Chst14 (Carbohydrate sulfotransferase) in Rattus norvegicus

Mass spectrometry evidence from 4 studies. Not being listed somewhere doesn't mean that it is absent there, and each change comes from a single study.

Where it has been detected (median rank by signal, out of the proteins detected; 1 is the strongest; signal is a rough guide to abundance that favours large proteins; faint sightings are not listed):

- bone marrow mesenchymal stromal cells	no. 3200 of 7300 (1 study)
- glomerulus	no. 3100 of 6200 (1 study)
- heart primordium	no. 4500 of 7200 (1 study)
- primitive heart tube	no. 4500 of 7100 (1 study)

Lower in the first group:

- membrane-enriched fraction of rat L6 myoblast cell line differentiated into myotubes; 1 day of differentiation vs undifferentiated myoblasts: 1.5-fold (n=3)
- membrane-enriched fraction of rat L6 myoblast cell line differentiated into myotubes; 3 days of differentiation vs undifferentiated myoblasts: 2.4-fold (n=3)
- membrane-enriched fraction of rat L6 myoblast cell line differentiated into myotubes; 7-day myotubes vs undifferentiated myoblasts: 3.2-fold (n=3)